Arabidopsis thaliana Probable pre-mRNA-splicing factor ATP-dependent RNA helicase DEAH2 (At3g62310)

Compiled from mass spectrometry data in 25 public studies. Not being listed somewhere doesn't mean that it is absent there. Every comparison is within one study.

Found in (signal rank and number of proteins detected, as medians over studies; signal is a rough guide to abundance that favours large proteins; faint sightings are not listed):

- seed; no. 1900 of 7800 (1 study)
- whole plant; no. 1500 of 4900 (3 studies, 1000 to 4700)
- cultured cells; no. 1300 of 3500 (3 studies, 1200 to 2700)
- cell suspension culture; no. 1600 of 4800 (1 study)
- root; no. 2200 of 6600 (5 studies, 1200 to 2700)
- seedling; no. 2600 of 5800 (7 studies, 1700 to 3500)
- shoot; no. 3300 of 5300 (2 studies, 2800 to 3900)

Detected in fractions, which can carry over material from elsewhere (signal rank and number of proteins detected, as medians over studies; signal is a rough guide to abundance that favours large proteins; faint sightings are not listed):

- cultured cells, clathrin-coated vesicles; no. 670 of 3400 (1 study)
- cell suspension culture, soluble fraction; no. 1300 of 6000 (1 study)

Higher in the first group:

- phosphate vs phosphate-starved, in Arabidopsis thaliana suspension cell cultures: 1.7-fold (n=4)

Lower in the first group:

- carbon starvation vs control with carbon, in Arabidopsis thaliana Col-0 plants: 1.7-fold (n=4)

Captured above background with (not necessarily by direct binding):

- AtGRP7 RNA-bait pull-down vs empty beads, in pull-downs with beads from nucleoplasmic protein extract of Arabidopsis thaliana: 2.9-fold (n=4)
- U1 snRNA pull-down vs lacZ control oligonucleotide, in formaldehyde-crosslinked seedlings of Arabidopsis thaliana, snRNA pull-downs with biotinylated antisense oligonucleotides: quantified only in U1 snRNA (n=3)
- ACINUS-TurboID vs TurboID-YFP control, in streptavidin pull-downs from 10-day-old Arabidopsis thaliana seedlings: 3.2-fold (n=3)
- PININ-TurboID vs TurboID-YFP control, in streptavidin pull-downs from 10-day-old Arabidopsis thaliana seedlings: 3.4-fold (n=3)
- SR45-TurboID vs TurboID-YFP control, in streptavidin pull-downs from 10-day-old Arabidopsis thaliana seedlings: 4.8-fold (n=3)
- AP1 pull-down vs YFP alone, in GFP-trap pull-downs from nuclei of Arabidopsis thaliana shoot tissue: 2.7-fold (n=3)
- CHR4 pull-down vs YFP alone, in GFP-trap pull-downs from nuclei of Arabidopsis thaliana shoot tissue: 2.7-fold (n=3)